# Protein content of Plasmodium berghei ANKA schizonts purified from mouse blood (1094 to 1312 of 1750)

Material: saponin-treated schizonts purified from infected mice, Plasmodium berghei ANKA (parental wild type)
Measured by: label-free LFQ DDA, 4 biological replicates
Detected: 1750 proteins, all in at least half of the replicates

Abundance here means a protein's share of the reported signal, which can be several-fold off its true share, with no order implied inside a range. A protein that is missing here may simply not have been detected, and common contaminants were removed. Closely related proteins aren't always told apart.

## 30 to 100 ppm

| gene | description |
| --- | --- |
| AAT1 | Putative amino acid transporter AAT1 |
| eIF2alpha | Eukaryotic translation initiation factor 2 subunit 1 |
| PBANKA_0102000 | Mitochondrial chaperone BCS1, putative |
| PBANKA_0102800 | Uncharacterized protein |
| PBANKA_0106300 | HTH OST-type domain-containing protein |
| PBANKA_0106950 | Sorting assembly machinery 50 kDa subunit, putative |
| PBANKA_0110400 | Eukaryotic translation initiation factor 3 subunit L |
| PBANKA_0209100 | Thrombospondin-related sporozoite protein |
| PBANKA_0307800 | Uncharacterized protein |
| PBANKA_0308900 | Uncharacterized protein |
| PBANKA_0310900 | T-complex protein 1 subunit theta, putative |
| PBANKA_0312300 | Uncharacterized protein |
| PBANKA_0313500 | TMEM121 domain-containing protein, putative |
| PBANKA_0406000 | Uncharacterized protein |
| PBANKA_0406200 | Uncharacterized protein |
| PBANKA_0506600 | Serine/arginine-rich splicing factor 4, putative |
| PBANKA_0515900 | mRNA-decapping enzyme subunit 1, putative |
| PBANKA_0521800 | Ribosome-recycling factor, putative |
| PBANKA_0603200 | Eukaryotic translation initiation factor 5A |
| PBANKA_0611100 | Succinyl-CoA ligase, putative |
| PBANKA_0617900 | Apoptosis-inducing factor, putative |
| PBANKA_0618000 | Uncharacterized protein |
| PBANKA_0620200 | Uncharacterized protein |
| PBANKA_0623500 | Fam-a protein |
| PBANKA_0702400 | Uncharacterized protein |
| PBANKA_0705800 | Uncharacterized protein |
| PBANKA_0707800 | U5 small nuclear ribonucleoprotein 40 kDa protein, putative |
| PBANKA_0711000 | Tetratricopeptide repeat protein |
| PBANKA_0715000 | Vacuolar protein sorting-associated protein 9, putative |
| PBANKA_0715100 | Ubiquitin, putative |
| PBANKA_0715200 | Eukaryotic translation initiation factor 3 subunit G |
| PBANKA_0717300 | Cyclin-dependent kinase 2 homolog |
| PBANKA_0800700 | Uncharacterized protein |
| PBANKA_0803200 | phosphoinositide 5-phosphatase |
| PBANKA_0809500 | Apicoplast integral membrane protein, putative |
| PBANKA_0825600 | Splicing factor 3A subunit 3, putative |
| PBANKA_0836000 | Vacuolar protein sorting-associated protein 33, putative |
| PBANKA_0837201 | Fam-a protein |
| PBANKA_0905000 | 40S ribosomal protein S21 |
| PBANKA_0905200 | Oocyst capsule protein Cap93 |
| PBANKA_0907200 | EELM2 domain-containing protein, putative |
| PBANKA_0907800 | ATP synthase-associated protein, putative |
| PBANKA_0916100 | CST complex subunit STN1 |
| PBANKA_0922800 | Small nuclear ribonucleoprotein Sm D1 |
| PBANKA_0923900.1-p1 |  |
| PBANKA_0926000 | Uncharacterized protein |
| PBANKA_0934600 | Uncharacterized protein |
| PBANKA_0940700 | Uncharacterized protein |
| PBANKA_0943200 | Casein kinase II subunit beta |
| PBANKA_1006700 | U4/U6 small nuclear ribonucleoprotein PRP31, putative |
| PBANKA_1007100 | NAD(P)-binding protein, putative |
| PBANKA_1010500 | Hsp70-Hsp90 organising protein |
| PBANKA_1012000 | SF-assemblin, putative |
| PBANKA_1013000 | Choline transporter-like protein |
| PBANKA_1023500 | eIF3h C-terminal domain-containing protein |
| PBANKA_1027200 | Uncharacterized protein |
| PBANKA_1037400 | Uncharacterized protein |
| PBANKA_1100900 | Fam-a protein |
| PBANKA_1101200 | Uncharacterized protein |
| PBANKA_1102000 | Protein Mpv17, putative |
| PBANKA_1103400 | 60S ribosomal protein L31, putative |
| PBANKA_1103500 | Phytanoyl-CoA dioxygenase |
| PBANKA_1119700 | Cleavage stimulation factor 50 kDa subunit |
| PBANKA_1119900 | DnaJ protein, putative |
| PBANKA_1122400 | Superoxide dismutase [Fe] |
| PBANKA_1122900 | Phosphotransferase |
| PBANKA_1126500 | acetate--CoA ligase |
| PBANKA_1130300 | Reactive oxygen species modulator 1, putative |
| PBANKA_1130500 | Proteasome subunit alpha type |
| PBANKA_1131000 | V-type proton ATPase 21 kDa proteolipid subunit, putative |
| PBANKA_1132100 | Splicing factor subunit |
| PBANKA_1134100 | T-complex protein 1 subunit delta |
| PBANKA_1141600 | Uncharacterized protein |
| PBANKA_1143900 | EGF-like membrane protein |
| PBANKA_1206600 | 26S proteasome regulatory subunit 4 homolog |
| PBANKA_1208300 | Heptatricopeptide repeat-containing protein, putative |
| PBANKA_1216200 | O-acyltransferase |
| PBANKA_1220500 | Uncharacterized protein |
| PBANKA_1229600 | Uncharacterized protein |
| PBANKA_1233300 | RNA helicase |
| PBANKA_1235600 | Adenosylhomocysteinase |
| PBANKA_1238100 | Cytochrome c oxidase subunit ApiCOX18, putative |
| PBANKA_1239400 | 50S ribosomal protein L12, apicoplast, putative |
| PBANKA_1242800 | Eukaryotic translation initiation factor 3 subunit E |
| PBANKA_1304000 | Rad21/Rec8-like protein N-terminal domain-containing protein |
| PBANKA_1304400 | Allantoicase, putative |
| PBANKA_1307000 | Uncharacterized protein |
| PBANKA_1307100 | Heptatricopeptide repeat-containing protein, putative |
| PBANKA_1309700 | RNA helicase |
| PBANKA_1309900 | Leucine aminopeptidase |
| PBANKA_1314600 | Acetyl-CoA acetyltransferase, putative |
| PBANKA_1319100 | Hemolysin III, putative |
| PBANKA_1322600 | Golgi apparatus membrane protein TVP23 homolog |
| PBANKA_1325300 | Splicing factor 3B subunit 2, putative |
| PBANKA_1327300 | Fam-a protein |
| PBANKA_1327400 | YL1 nuclear protein, putative |
| PBANKA_1332300 | SNARE protein |
| PBANKA_1333800 | RAP protein, putative |
| PBANKA_1333900 | Asparagine-rich protein |
| PBANKA_1342000 | Qa-SNARE protein, putative |
| PBANKA_1350800 | Mitochondrial intermediate peptidase, putative |
| PBANKA_1351000 | 1-deoxy-D-xylulose-5-phosphate synthase |
| PBANKA_1362300 | Uncharacterized protein |
| PBANKA_1363000 | Small nuclear ribonucleoprotein E |
| PBANKA_1363800 | Phosphatidylinositol transfer protein, putative |
| PBANKA_1402800 | Uncharacterized protein |
| PBANKA_1405000 | MORN repeat protein, putative |
| PBANKA_1406200 | TOM1-like protein, putative |
| PBANKA_1411300 | Eukaryotic translation initation factor 4 gamma, putative |
| PBANKA_1412400 | Uncharacterized protein |
| PBANKA_1415300 | Protein transport protein SEC20, putative |
| PBANKA_1417600 | Ubiquitin carboxyl-terminal hydrolase MINDY, putative |
| PBANKA_1422300 | FAD-dependent monooxygenase, putative |
| PBANKA_1424600 | Zinc finger protein |
| PBANKA_1426200 | CCR4-associated factor 1, putative |
| PBANKA_1427000 | protein-serine/threonine phosphatase |
| PBANKA_1427300 | ABC1 family, putative |
| PBANKA_1430900 | SUN domain-containing protein, putative |
| PBANKA_1433900 | AP-2 complex subunit mu, putative |
| PBANKA_1437200 | Uncharacterized protein |
| PBANKA_1445400 | Protein transport protein SEC13 |
| PBANKA_1446100 | Amino acid transporter, putative |
| PBANKA_1451000 | Uncharacterized protein |
| PBANKA_1452100 | Uncharacterized protein |
| PBANKA_1456400 | SNARE protein, putative |
| PBANKA_1457200 | Double C2-like domain-containing protein, putative |
| PBANKA_1457800 | ADP-ribosylation factor GTPase-activating protein, putative |
| PBANKA_1461500 | GPI transamidase component GPI17 |
| PBANKA_1461800 | 26S protease regulatory subunit 8, putative |
| PBS36 | Sporozoite surface protein P36 |
| UIS2 | Serine/threonine-protein phosphatase UIS2 |

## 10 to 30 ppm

| gene | protein name |
| --- | --- |
| ADA | Adenosine deaminase |
| PBANKA_0204700 | Mitochondrial carrier protein, putative |
| PBANKA_0211000 | Mitochondrial import inner membrane translocase subunit TIM50 |
| PBANKA_0211100 | Vacuolar protein sorting-associated protein 53, putative |
| PBANKA_0211500 | Proteasome subunit alpha type |
| PBANKA_0313100 | Vacuolar protein sorting-associated protein 45, putative |
| PBANKA_0401300 | CDGSH iron-sulfur domain-containing protein, putative |
| PBANKA_0405200 | CCT-beta |
| PBANKA_0408600 | Eukaryotic translation initiation factor 3 subunit K |
| PBANKA_0512200 | Protoporphyrinogen oxidase, putative |
| PBANKA_0524400 | Tryptophan-rich protein |
| PBANKA_0600061 | Fam-b protein |
| PBANKA_0602000 | Origin recognition complex subunit 1 |
| PBANKA_0616300 | Uncharacterized protein |
| PBANKA_0621900 | Mitochondrial import inner membrane translocase subunit TIM14, putative |
| PBANKA_0700600 | Uncharacterized protein |
| PBANKA_0717400 | Coatomer subunit zeta |
| PBANKA_0718700 | CDGSH iron-sulfur domain-containing protein, putative |
| PBANKA_0803000 | Origin recognition complex subunit 2, putative |
| PBANKA_0803700 | Uncharacterized protein |
| PBANKA_0808200 | Proteasome subunit alpha type-3, putative |
| PBANKA_0816400 | Probable ATP-dependent 6-phosphofructokinase |
| PBANKA_0818800 | Uncharacterized protein |
| PBANKA_0825400 | Uncharacterized protein |
| PBANKA_0835500 | UBX domain-containing protein, putative |
| PBANKA_0902200 | Protein YIPF |
| PBANKA_0910700 | Uncharacterized protein |
| PBANKA_0912400 | Uncharacterized protein |
| PBANKA_0914000 | Uncharacterized protein |
| PBANKA_0921800 | Steryl ester hydrolase, putative |
| PBANKA_0923100 | Ubiquitin-like domain-containing protein |
| PBANKA_0927300 | Palmitoyltransferase |
| PBANKA_0935500 | Protein kinase domain-containing protein |
| PBANKA_1007700 | Protein phosphatase PPM1 |
| PBANKA_1016600 | Uncharacterized protein |
| PBANKA_1016700 | Leucine-rich repeat protein |
| PBANKA_1031100 | Plastid replication-repair enzyme, putative |
| PBANKA_1038000 | Cytochrome c, putative |
| PBANKA_1101800 | Vacuolar protein sorting-associated protein 11, putative |
| PBANKA_1104000 | RNA helicase |
| PBANKA_1112200 | Uncharacterized protein |
| PBANKA_1130400 | Proteasome subunit alpha type |
| PBANKA_1131600 | DNA replication licensing factor MCM6 |
| PBANKA_1131900 | Serine/threonine-protein phosphatase T |
| PBANKA_1132500 | Mitochondrial import inner membrane translocase subunit TIM23, putative |
| PBANKA_1132900 | Regulator of chromosome condensation, putative |
| PBANKA_1133100 | Serine/threonine protein kinase, putative |
| PBANKA_1135300 | Uncharacterized protein |
| PBANKA_1137300 | Uncharacterized protein |
| PBANKA_1143500 | Ribosome biogenesis protein MRT4, putative |
| PBANKA_1144300 | Ribosomal protein L1, putative |
| PBANKA_1209900 | Uncharacterized protein |
| PBANKA_1211600 | Uncharacterized protein |
| PBANKA_1221400 | Protein transport protein USE1, putative |
| PBANKA_1223600 | YEATS domain-containing protein, putative |
| PBANKA_1225800 | Peptidyl-prolyl cis-trans isomerase |
| PBANKA_1235500 | Uncharacterized protein |
| PBANKA_1240000 | Structural maintenance of chromosomes protein 6, putative |
| PBANKA_1242500 | RNA helicase |
| PBANKA_1244200 | Uncharacterized protein |
| PBANKA_1302600 | DNA primase |
| PBANKA_1302800 | Thioredoxin peroxidase 1 |
| PBANKA_1303800 | Triosephosphate isomerase |
| PBANKA_1307300 | WD repeat-containing protein, putative |
| PBANKA_1319000 | Pv-fam-g protein |
| PBANKA_1326200 | Uncharacterized protein |
| PBANKA_1329800 | AP2 domain transcription factor AP2-SP |
| PBANKA_1333600 | Mitochondrial pyruvate carrier |
| PBANKA_1339900 | SNARE protein, putative |
| PBANKA_1352000 | Elongation factor 1-gamma, putative |
| PBANKA_1400100 | BIR protein |
| PBANKA_1402700 | Magnesium transporter |
| PBANKA_1403500 | MCL1 domain-containing protein, putative |
| PBANKA_1408200 | Vacuolar protein sorting-associated protein 18, putative |
| PBANKA_1412200 | Uncharacterized protein |
| PBANKA_1420800 | Uncharacterized protein |
| PBANKA_1423000 | Uncharacterized protein |
| PBANKA_1429300 | Integral membrane protein GPR180, putative |
| PBANKA_1429400 | Dynein light chain |
| PBANKA_1436200 | Histone-lysine N-methyltransferase, H3 lysine-4 specific, putative |
| PBANKA_1444100 | T-complex protein 1 subunit gamma |
| PBANKA_1444300 | Uncharacterized protein |
| PBANKA_1445500 | Pre-mRNA-splicing regulator, putative |
| PBANKA_1446500 | Asparagine-rich protein, putative |
| PBANKA_1448600 | Thioredoxin-like protein |
| PBANKA_1458900 | Epsin-like protein, putative |
| PBANKA_1463500 | Translation initiation factor eIF2B subunit beta |
| SufC | Iron-sulfur cluster assembly protein SufC |